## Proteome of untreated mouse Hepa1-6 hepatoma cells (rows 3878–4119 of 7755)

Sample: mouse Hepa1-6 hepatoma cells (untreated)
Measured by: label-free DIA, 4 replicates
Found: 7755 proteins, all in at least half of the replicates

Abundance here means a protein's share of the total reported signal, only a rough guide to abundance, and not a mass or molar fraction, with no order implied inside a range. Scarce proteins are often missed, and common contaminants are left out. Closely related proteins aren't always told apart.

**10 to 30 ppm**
Gene name	Name
Aasdhppt	L-aminoadipate-semialdehyde dehydrogenase-phosphopantetheinyl transferase
Abcb10	ATP-binding cassette sub-family B member 10, mitochondrial
Abcb1a	ATP-dependent translocase ABCB1
Actr6	Actin-related protein 6
Add1	Alpha-adducin
Ahdc1	Transcription factor Gibbin
Aif1l	Allograft inflammatory factor 1-like
Akap10	A-kinase anchor protein 10, mitochondrial
Aktip	AKT-interacting protein
Ankrd28	Serine/threonine-protein phosphatase 6 regulatory ankyrin repeat subunit A
Anln	Anillin
Ap3s1	AP-3 complex subunit sigma-1
Arap3	Arf-GAP with Rho-GAP domain, ANK repeat and PH domain-containing protein 3
Arhgap12	Rho GTPase-activating protein 12
Atxn1	Ataxin-1
Axin2	Axin-2
Bag5	BAG family molecular chaperone regulator 5
Baz1a	Bromodomain adjacent to zinc finger domain protein 1A
Bcam	Basal cell adhesion molecule
Bcl10	B-cell lymphoma/leukemia 10
Bcs1l	Mitochondrial chaperone BCS1
Bnip3l	BCL2/adenovirus E1B 19 kDa protein-interacting protein 3-like
Carnmt1	Carnosine N-methyltransferase
Ccnb1	G2/mitotic-specific cyclin-B1
Ccp110	Centriolar coiled-coil protein of 110 kDa
Cdc26	Anaphase-promoting complex subunit CDC26
Cdc34	Ubiquitin-conjugating enzyme E2 R1
Cds2	Phosphatidate cytidylyltransferase 2
Ces2e	Pyrethroid hydrolase Ces2e
Cfap36	Cilia- and flagella-associated protein 36
Chaf1a	Chromatin assembly factor 1 subunit A
Churc1	Protein Churchill
Cirbp	Cold-inducible RNA-binding protein
Ckap2	Cytoskeleton-associated protein 2
Clcn7	H(+)/Cl(-) exchange transporter 7
Cldnd1	Claudin domain-containing protein 1
Cog8	Conserved oligomeric Golgi complex subunit 8
Commd10	COMM domain-containing protein 10
Commd4	COMM domain-containing protein 4
Comtd1	Catechol O-methyltransferase domain-containing protein 1
Coq8b	Atypical kinase COQ8B, mitochondrial
Coq9	Ubiquinone biosynthesis protein COQ9, mitochondrial
Cpsf2	Cleavage and polyadenylation specificity factor subunit 2
Crebbp	Histone lysine acetyltransferase CREBBP
Csnk1g3	Casein kinase I isoform gamma-3
Ctc1	CST complex subunit CTC1
Ctps2	CTP synthase 2
Ctsh	Pro-cathepsin H
Cttnbp2nl	CTTNBP2 N-terminal-like protein
Cxxc1	CXXC-type zinc finger protein 1
Cyfip2	Cytoplasmic FMR1-interacting protein 2
Cyp3a13	Cytochrome P450 3A13
Dapk3	Death-associated protein kinase 3
Dck	Deoxycytidine kinase
Dlg5	Disks large homolog 5
Dnajc17	DnaJ homolog subfamily C member 17
Drap1	Dr1-associated corepressor
Dyrk1a	Dual specificity tyrosine-phosphorylation-regulated kinase 1A
Eef1akmt2	EEF1A lysine methyltransferase 2
Enc1	Ectoderm-neural cortex protein 1
Epb41l1	Band 4.1-like protein 1
Epg5	Ectopic P granules protein 5 homolog
Evi5	Ecotropic viral integration site 5 protein
Exosc1	Exosome complex component CSL4
Exosc3	Exosome complex component RRP40
Fads1	Acyl-CoA (8-3)-desaturase
Fah	Fumarylacetoacetase
Fbxl8	F-box/LRR-repeat protein 8
Fdx2	Ferredoxin-2, mitochondrial
Fig4	Polyphosphoinositide phosphatase
Fkbp15	FK506-binding protein 15
Fnbp1	Formin-binding protein 1
Fndc3b	Fibronectin type III domain-containing protein 3B
FRRS1	Ferric-chelate reductase 1
Gbf1	Golgi-specific brefeldin A-resistance guanine nucleotide exchange factor 1
Gdpd1	Lysophospholipase D GDPD1
Gosr2	Golgi SNAP receptor complex member 2
Gsdma	Gasdermin-A
Gstz1	Maleylacetoacetate isomerase
Gtf2a1	Transcription initiation factor IIA subunit 1
Gtf2b	Transcription initiation factor IIB
Gtf2h2	General transcription factor IIH subunit 2
Gtf3a	Transcription factor IIIA
Gtf3c5	General transcription factor 3C polypeptide 5
H2ac21	Histone H2A type 2-B
Helz2	3'-5' exoribonuclease HELZ2
Herc2	E3 ubiquitin-protein ligase HERC2
Hmgcl	Hydroxymethylglutaryl-CoA lyase, mitochondrial
Hspbp1	Hsp70-binding protein 1
Inip	SOSS complex subunit C
Kdm2b	Lysine-specific demethylase 2B
Kiaa0319l	Dyslexia-associated protein KIAA0319-like protein
Kif1c	Kinesin-like protein KIF1C
Kifc1	Kinesin-like protein KIFC1
Klc3	Kinesin light chain 3
Knop1	Lysine-rich nucleolar protein 1
Krr1	KRR1 small subunit processome component homolog
Ldlr	Low-density lipoprotein receptor
Lemd2	LEM domain-containing protein 2
Lgmn	Legumain
Lipe	Hormone-sensitive lipase
Lsm14b	Protein LSM14 homolog B
Malt1	Mucosa-associated lymphoid tissue lymphoma translocation protein 1 homolog
Map4k5	Mitogen-activated protein kinase kinase kinase kinase 5
Mapkapk2	MAP kinase-activated protein kinase 2
Mapre2	Microtubule-associated protein RP/EB family member 2
Mbd3	Methyl-CpG-binding domain protein 3
Mcts1	Malignant T-cell-amplified sequence 1
Mcu	Calcium uniporter protein, mitochondrial
Mdc1	Mediator of DNA damage checkpoint protein 1
Mdp1	Magnesium-dependent phosphatase 1
Med21	Mediator of RNA polymerase II transcription subunit 21
Med27	Mediator of RNA polymerase II transcription subunit 27
Mgat5	Alpha-1,6-mannosylglycoprotein 6-beta-N-acetylglucosaminyltransferase A
Mgst1	Microsomal glutathione S-transferase 1
Minpp1	Multiple inositol polyphosphate phosphatase 1
Mlh1	DNA mismatch repair protein Mlh1
Mnat1	CDK-activating kinase assembly factor MAT1
Mrpl2	Large ribosomal subunit protein uL2m
Mrps18a	Large ribosomal subunit protein mL66
Mrps18c	Small ribosomal subunit protein bS18m
Mrps31	Small ribosomal subunit protein mS31
Mrps6	Small ribosomal subunit protein bS6m
Mta1	Metastasis-associated protein MTA1
Mtcl2	Microtubule cross-linking factor 2
Mtmr2	Phosphatidylinositol-3,5-bisphosphate 3-phosphatase MTMR2
Mto1	5-taurinomethyluridine-[tRNA] synthase subunit MTO1, mitochondrial
Myo7a	Unconventional myosin-VIIa
Naa38	N-alpha-acetyltransferase 38, NatC auxiliary subunit
Nck1	SH2/SH3 adapter protein Nck1
Nde1	Nuclear distribution protein nudE homolog 1
Ndst1	Bifunctional heparan sulfate N-deacetylase/N-sulfotransferase 1
Ndufa3	NADH dehydrogenase [ubiquinone] 1 alpha subcomplex subunit 3
Ndufb4	NADH dehydrogenase [ubiquinone] 1 beta subcomplex subunit 4
Ndufs4	NADH dehydrogenase [ubiquinone] iron-sulfur protein 4, mitochondrial
Nfib	Nuclear factor 1 B-type
Nfyc	Nuclear transcription factor Y subunit gamma
Ngdn	Neuroguidin
Noc4l	Nucleolar complex protein 4 homolog
Nr2c2ap	Nuclear receptor 2C2-associated protein
Nsd3	Histone-lysine N-methyltransferase NSD3
Orc1	Origin recognition complex subunit 1
Orc2	Origin recognition complex subunit 2
Osgep	tRNA N6-adenosine threonylcarbamoyltransferase
Pak4	Serine/threonine-protein kinase PAK 4
Parg	Poly(ADP-ribose) glycohydrolase
Pbk	Lymphokine-activated killer T-cell-originated protein kinase
Pc	Pyruvate carboxylase, mitochondrial
Pcca	Propionyl-CoA carboxylase alpha chain, mitochondrial
Pdcl	Phosducin-like protein
Pdpk1	3-phosphoinositide-dependent protein kinase 1
Pdxp	Chronophin
Peak1	Inactive tyrosine-protein kinase PEAK1
Pfn2	Profilin-2
Pik3r2	Phosphatidylinositol 3-kinase regulatory subunit beta
Plekha1	Pleckstrin homology domain-containing family A member 1
Plekha6	Pleckstrin homology domain-containing family A member 6
Pnma5	Paraneoplastic antigen-like protein 5
Polr1h	DNA-directed RNA polymerase I subunit RPA12
Ppig	Peptidyl-prolyl cis-trans isomerase G
Ppp1r18	Phostensin
Ppp4r1	Serine/threonine-protein phosphatase 4 regulatory subunit 1
Prelid2	PRELI domain-containing protein 2
Prim1	DNA primase small subunit
Prkca	Protein kinase C alpha type
Prune2	Protein prune homolog 2
Ptp4a1	Protein tyrosine phosphatase type IVA 1
Pus1	Pseudouridylate synthase 1 homolog
Pxn	Paxillin
Pygl	Glycogen phosphorylase, liver form
Rabggta	Geranylgeranyl transferase type-2 subunit alpha
Rb1cc1	RB1-inducible coiled-coil protein 1
Retsat	All-trans-retinol 13,14-reductase
Rex1bd	Required for excision 1-B domain-containing protein
Rfx1	MHC class II regulatory factor RFX1
Rmdn1	Regulator of microtubule dynamics protein 1
Rnf40	E3 ubiquitin-protein ligase BRE1B
Rps6kb2	Ribosomal protein S6 kinase beta-2
Rrn3	RNA polymerase I-specific transcription initiation factor RRN3
Runx2	Runt-related transcription factor 2
Samd1	Sterile alpha motif domain-containing protein 1
Sart3	Spliceosome associated factor 3, U4/U6 recycling protein
Scamp2	Secretory carrier-associated membrane protein 2
Scrn2	Secernin-2
Selenbp1	Methanethiol oxidase
Sepsecs	O-phosphoseryl-tRNA(Sec) selenium transferase
Serf2	Small EDRK-rich factor 2
Sgo1	Shugoshin 1
Sh3d19	SH3 domain-containing protein 19
Skil	Ski-like protein
Skp2	S-phase kinase-associated protein 2
Slc11a2	Natural resistance-associated macrophage protein 2
Slc25a32	Solute carrier family 25 member 32
Slc29a1	Equilibrative nucleoside transporter 1
Slc33a1	Acetyl-coenzyme A transporter 1
Slc7a5	Large neutral amino acids transporter small subunit 1
Slc7a6os	Probable RNA polymerase II nuclear localization protein SLC7A6OS
Slco2a1	Solute carrier organic anion transporter family member 2A1
Smap2	Stromal membrane-associated protein 2
Smc6	Structural maintenance of chromosomes protein 6
Smndc1	Survival of motor neuron-related-splicing factor 30
Smpdl3b	Acid sphingomyelinase-like phosphodiesterase 3b
Snip1	Smad nuclear-interacting protein 1
Sorbs1	Sorbin and SH3 domain-containing protein 1
Spart	Spartin
Srsf4	Serine/arginine-rich splicing factor 4
Stx5	Syntaxin-5
Synj1	Synaptojanin-1
Synrg	Synergin gamma
Tacc3	Transforming acidic coiled-coil-containing protein 3
Taf2	Transcription initiation factor TFIID subunit 2
Taok3	Serine/threonine-protein kinase TAO3
Tap2	Antigen peptide transporter 2
Tars3	Threonine--tRNA ligase 2, cytoplasmic
Tatdn1	Deoxyribonuclease TATDN1
Tbc1d12	TBC1 domain family member 12
Tbc1d17	TBC1 domain family member 17
Tbc1d22a	TBC1 domain family member 22A
Tbx3	T-box transcription factor TBX3
Thoc2	THO complex subunit 2
Tmem165	Putative divalent cation/proton antiporter TMEM165
Tmf1	TATA element modulatory factor
Tmlhe	Trimethyllysine dioxygenase, mitochondrial
Tmx4	Thioredoxin-related transmembrane protein 4
Tnpo2	Transportin-2
Tom1l2	TOM1-like protein 2
Triobp	TRIO and F-actin-binding protein
Txlna	Alpha-taxilin
Tyms	Thymidylate synthase
Uckl1	Uridine-cytidine kinase-like 1
Ufsp2	Ufm1-specific protease 2
Vmp1	Vacuole membrane protein 1
Vps18	Vacuolar protein sorting-associated protein 18 homolog
Vps37c	Vacuolar protein sorting-associated protein 37C
Vps72	Vacuolar protein sorting-associated protein 72 homolog
Washc3	WASH complex subunit 3
Wdr33	pre-mRNA 3' end processing protein WDR33
Wdr41	WD repeat-containing protein 41
Wdr6	tRNA (34-2'-O)-methyltransferase regulator WDR6
Wdr82	WD repeat-containing protein 82
Znf830	Zinc finger protein 830
Znhit6	Box C/D snoRNA protein 1